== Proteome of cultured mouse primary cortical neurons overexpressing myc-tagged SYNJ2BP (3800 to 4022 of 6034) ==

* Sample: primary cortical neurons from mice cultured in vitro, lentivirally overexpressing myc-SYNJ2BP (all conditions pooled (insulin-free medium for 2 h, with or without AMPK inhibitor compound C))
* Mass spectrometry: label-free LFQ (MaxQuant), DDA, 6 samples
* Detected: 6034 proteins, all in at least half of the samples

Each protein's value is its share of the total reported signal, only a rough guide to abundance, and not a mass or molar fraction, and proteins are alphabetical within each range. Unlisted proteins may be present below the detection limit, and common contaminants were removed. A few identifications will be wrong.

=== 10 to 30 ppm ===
* Abcb6 ATP-binding cassette sub-family B member 6
* Abl2 Tyrosine-protein kinase ABL2
* Acap3 Arf-GAP with coiled-coil, ANK repeat and PH domain-containing protein
* Ahctf1 Protein ELYS
* Ak5 Adenylate kinase isoenzyme 5
* Akr1e2 1,5-anhydro-D-fructose reductase
* Anapc4 Anaphase-promoting complex subunit 4
* Aqr RNA helicase aquarius
* Arhgap21 Rho GTPase-activating protein 21
* Arhgap33 Rho GTPase-activating protein 33
* Arid2 AT-rich interactive domain-containing protein 2
* Arl6 ADP-ribosylation factor-like protein 6
* Armcx1 Armadillo repeat-containing X-linked protein 1
* Arvcf Splicing regulator ARVCF
* Asf1a Histone chaperone ASF1A
* Ash2l Set1/Ash2 histone methyltransferase complex subunit ASH2
* Asph Aspartyl/asparaginyl beta-hydroxylase
* Atg5 Autophagy protein 5
* Atg7 Ubiquitin-like modifier-activating enzyme ATG7
* B3glct Beta-1,3-glucosyltransferase
* Brix1 Ribosome biogenesis protein BRX1 homolog
* C1qtnf4 Complement C1q tumor necrosis factor-related protein 4
* Cacng8 Voltage-dependent calcium channel gamma-8 subunit
* Carmil1 F-actin-uncapping protein LRRC16A
* Cbarp Voltage-dependent calcium channel beta subunit-associated regulatory protein
* Cbr4 3-oxoacyl-[acyl-carrier-protein] reductase
* Cbx8 Chromobox protein homolog 8
* Ccdc177 Coiled-coil domain-containing protein 177
* Ccnyl1 Cyclin-Y-like protein 1
* Cd9 CD9 antigen
* Cdc34 Ubiquitin-conjugating enzyme E2 R1
* Cdc42bpa Serine/threonine-protein kinase MRCK alpha
* Cdip1 Cell death-inducing p53-target protein 1
* Cdk17 Cyclin-dependent kinase 17
* Cenpa Histone H3-like centromeric protein A
* Cers2 Ceramide synthase 2
* Cfap36 Cilia- and flagella-associated protein 36
* Cfdp1 Craniofacial development protein 1
* Chn1 N-chimaerin
* Ciao2b Cytosolic iron-sulfur assembly component 2B
* Cnpy4 Protein canopy homolog 4
* Cog5 Conserved oligomeric Golgi complex subunit 5
* Commd10 COMM domain-containing protein 10
* Commd8 COMM domain-containing protein 8
* Cpne3 Copine-3
* Crot Peroxisomal carnitine O-octanoyltransferase
* Csrp2 Cysteine and glycine-rich protein 2
* Cyth1 Cytohesin-1
* Dgki Diacylglycerol kinase iota
* Dipk1b Divergent protein kinase domain 1B
* Dnajb2 DnaJ homolog subfamily B member 2
* Dnajb4 DnaJ homolog subfamily B member 4
* Dnajc9 DnaJ homolog subfamily C member 9
* Dnttip2 Deoxynucleotidyltransferase terminal-interacting protein 2
* Ebna1bp2 Probable rRNA-processing protein EBP2
* Efl1 Elongation factor-like GTPase 1
* Erbb4 Receptor tyrosine-protein kinase erbB-4
* Fam107b Protein FAM107B
* Fam210a Protein FAM210A
* Fat1 FAT atypical cadherin 1
* Fat3 Protocadherin Fat 3
* Galnt16 Polypeptide N-acetylgalactosaminyltransferase 16
* Gan Gigaxonin
* Gba2 Non-lysosomal glucosylceramidase
* Gmpr2 GMP reductase 2
* Grin2b Glutamate receptor ionotropic, NMDA 2B
* Gtf3c1 General transcription factor 3C polypeptide 1
* Gtf3c3 General transcription factor IIIC, polypeptide 3
* Gyg1 Glycogenin-1
* Hdac1 Histone deacetylase 1
* Hgh1 Protein HGH1 homolog
* Hist1h2ap/Hist1h2ao/Hist1h2an/… Histone H2A type 1-P
* Hsdl2 Hydroxysteroid dehydrogenase-like protein 2
* Ica1 Islet cell autoantigen 1
* Iqsec1 IQ motif and SEC7 domain-containing protein 1
* Itpr1 Inositol 1,4,5-trisphosphate-gated calcium channel ITPR1
* Itsn2 Intersectin-2
* Jakmip1 Janus kinase and microtubule-interacting protein 1
* Jph4 Junctophilin-4
* Katnal1 Katanin p60 ATPase-containing subunit A-like 1
* Kcmf1 E3 ubiquitin-protein ligase KCMF1
* Kit Mast/stem cell growth factor receptor Kit
* Kpna2 Importin subunit alpha-1
* Larp4 La-related protein 4
* Lgmn Legumain
* Lig1 DNA ligase 1
* Lpcat3 Lysophospholipid acyltransferase 5
* Lrrc7 Leucine-rich repeat-containing protein 7
* Magi2 Membrane-associated guanylate kinase, WW and PDZ domain-containing protein 2
* Mal2 Protein MAL2
* Man1b1 Endoplasmic reticulum mannosyl-oligosaccharide 1,2-alpha-mannosidase
* Man2b1 Lysosomal alpha-mannosidase
* Mcf2l Guanine nucleotide exchange factor DBS
* Mcm2 DNA replication licensing factor MCM2
* Mcm7 DNA replication licensing factor MCM7
* Men1 Menin
* Mex3a Mex3 RNA binding family member A
* Mfap3/Mfap3l Microfibril-associated glycoprotein 3
* Mlycd Malonyl-CoA decarboxylase, mitochondrial
* Morf4l1 Mortality factor 4-like protein 1
* Mrpl48 Large ribosomal subunit protein mL48
* Mtif2 Translation initiation factor IF-2, mitochondrial
* Nars2 Asparaginyl-tRNA synthetase
* Ncbp3 Nuclear cap-binding protein subunit 3
* Nfia Nuclear factor 1 A-type
* Niban2 Protein Niban 2
* Nit1 Deaminated glutathione amidase
* Nkiras2 NF-kappa-B inhibitor-interacting Ras-like protein 2
* Nkrf NF-kappa-B-repressing factor
* Nme3 Nucleoside diphosphate kinase 3
* Nol6 Nucleolar protein 6
* Nos1 Nitric oxide synthase 1
* Nt5c3b 7-methylguanosine phosphate-specific 5'-nucleotidase
* Nvl Nuclear valosin-containing protein-like
* Ocrl Inositol polyphosphate 5-phosphatase OCRL
* Ormdl2 ORM1-like protein 2
* Papss1 Bifunctional 3'-phosphoadenosine 5'-phosphosulfate synthase 1
* Pcdh7 Protocadherin 7
* Pcdhgb2 Protocadherin gamma B2
* Pck2 Phosphoenolpyruvate carboxykinase [GTP], mitochondrial
* Pcm1 Pericentriolar material 1 protein
* Pde4b Phosphodiesterase
* Pelo Protein pelota homolog
* Pes1 Pescadillo homolog
* Pex11b Peroxisomal membrane protein 11B
* Pex3 Peroxisomal biogenesis factor 3
* Pfas Phosphoribosylformylglycinamidine synthase
* Pfkfb2 6-phosphofructo-2-kinase/fructose-2,6-bisphosphatase 2
* Phactr1 Phosphatase and actin regulator 1
* Pi4k2a Phosphatidylinositol 4-kinase type 2-alpha
* Pik3r4 Phosphoinositide 3-kinase regulatory subunit 4
* Pin4 Peptidyl-prolyl cis-trans isomerase NIMA-interacting 4
* Plcl1 Inactive phospholipase C-like protein 1
* Plxnc1 Plexin-C1
* Polr1c DNA-directed RNA polymerases I and III subunit RPAC1
* Polr2d DNA-directed RNA polymerase II subunit RPB4
* Polr2i DNA-directed RNA polymerase II subunit RPB9
* Ppie Peptidyl-prolyl cis-trans isomerase E
* Ppp4c Serine/threonine-protein phosphatase 4 catalytic subunit
* Prkci Protein kinase C iota type
* Prrc2b Proline-rich coiled-coil 2B
* Prrt1 Proline-rich transmembrane protein 1
* Psme4 Proteasome activator complex subunit 4
* Ptbp3 Polypyrimidine tract-binding protein 3
* Ptdss1 Phosphatidylserine synthase 1
* Ptp4a2 Protein tyrosine phosphatase type IVA 2
* Ptpn2 Tyrosine-protein phosphatase non-receptor type 2
* Ptprj Receptor-type tyrosine-protein phosphatase eta
* Pum3 Pumilio homolog 3
* Q8C3W1 Uncharacterized protein C1orf198 homolog
* Q9CRC3 UPF0235 protein C15orf40 homolog
* Rab11fip2 Rab11 family-interacting protein 2
* Rab30 Ras-related protein Rab-30
* Rabif Guanine nucleotide exchange factor MSS4
* Ralbp1 RalA-binding protein 1
* Ranbp9 Ran-binding protein 9
* Rasgrf2 Ras-specific guanine nucleotide-releasing factor 2
* Rbbp5 Retinoblastoma-binding protein 5
* Rprd2 Regulation of nuclear pre-mRNA domain-containing protein 2
* Rrp7a Ribosomal RNA-processing protein 7 homolog A
* Rsrc1 Serine/Arginine-related protein 53
* Rsu1 Ras suppressor protein 1
* Rtl8b CAAX box 1 homolog A (Human)
* Rtn4rl2 Reticulon-4 receptor-like 2
* Rwdd4 RWD domain-containing protein 4
* Safb2 Scaffold attachment factor B2
* Scn3b Sodium channel regulatory subunit beta-3
* Sco2 Protein SCO2 homolog, mitochondrial
* Scyl1 N-terminal kinase-like protein
* Sec16a Protein transport protein Sec16A
* Setd3 Actin-histidine N-methyltransferase
* Sgpp1 Sphingosine-1-phosphate phosphatase 1
* Sigmar1 Sigma non-opioid intracellular receptor 1
* Sipa1l1 Signal-induced proliferation-associated 1-like protein 1
* Slc16a7 Monocarboxylate transporter 2
* Slc17a6 Vesicular glutamate transporter 2
* Slc30a1 Proton-coupled zinc antiporter SLC30A1
* Slc35a2 UDP-galactose translocator
* Slc35b1 Solute carrier family 35 member B1
* Slc44a2 Choline transporter-like protein 2
* Slit2 Slit homolog 2 protein
* Smad2/Smad3 Mothers against decapentaplegic homolog 2
* Smarca1 SWI/SNF-related matrix-associated actin-dependent regulator of chromatin subfamily A member 1
* Smim8 Small integral membrane protein 8
* Smyd3 Histone-lysine N-methyltransferase SMYD3
* Snx30 Sorting nexin-30
* Sos1 Son of sevenless homolog 1
* Spock2 Testican-2
* Ssu72 RNA polymerase II subunit A C-terminal domain phosphatase SSU72
* Stn1 CST complex subunit STN1
* Stxbp5 Syntaxin-binding protein 5
* Tasor Protein TASOR
* Tgoln1/Tgoln2 Trans-Golgi network integral membrane protein 1
* Tk2 Thymidine kinase 2, mitochondrial
* Tmem19 Transmembrane protein 19
* Tmem97 Sigma intracellular receptor 2
* Tmub1 Transmembrane and ubiquitin-like domain-containing protein 1
* Top2a DNA topoisomerase 2-alpha
* Top3b DNA topoisomerase 3-beta-1
* Tox4 TOX high mobility group box family member 4
* Tppp Tubulin polymerization-promoting protein
* Trappc12 Trafficking protein particle complex subunit 12
* Trappc13 Trafficking protein particle complex subunit 13
* Trappc2l Trafficking protein particle complex subunit 2-like protein
* Trim33 E3 ubiquitin-protein ligase TRIM33
* Ubr5 E3 ubiquitin-protein ligase UBR5
* Unc119 Protein unc-119 homolog A
* Uros Uroporphyrinogen-III synthase
* Utp15 U3 small nucleolar RNA-associated protein 15 homolog
* Utp18 U3 small nucleolar RNA-associated protein 18 homolog
* Vps35l VPS35 endosomal protein-sorting factor-like
* Vti1a Vesicle transport through interaction with t-SNAREs homolog 1A
* Washc2 WASH complex subunit 2
* Wdr26 WD repeat-containing protein 26
* Wdr44 WD repeat-containing protein 44
* Wdr91 WD repeat-containing protein 91
* Yars2 Tyrosine--tRNA ligase, mitochondrial
* Zc3h11a Zinc finger CCCH domain-containing protein 11A
* Zeb2 Zinc finger E-box-binding homeobox 2
* Zer1 Protein zer-1 homolog
* Zfp444 Zinc finger protein 444
* Zmat2 Zinc finger matrin-type protein 2
* Znf462 Zinc finger protein 462